C17orf100 – Uncharacterized protein C17orf100, Homo sapiens

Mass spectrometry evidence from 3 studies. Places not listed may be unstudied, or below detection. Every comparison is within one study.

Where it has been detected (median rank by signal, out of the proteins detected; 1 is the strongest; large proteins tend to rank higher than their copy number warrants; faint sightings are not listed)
prefrontal cortex — rank 4900 of 8500 (1 study)

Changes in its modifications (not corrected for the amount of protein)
S54 phosphorylation (A8MU93): human BL-2 Burkitt lymphoma cells; 30 min anti-IgM stimulation vs unstimulated, both with DMSO solvent: 1.3× lower (n=2)
S54 phosphorylation (A8MU93): human pluripotent stem cells differentiating into cerebral organoids; 8 days vs 0 min of differentiation: 1.5× higher (n=4)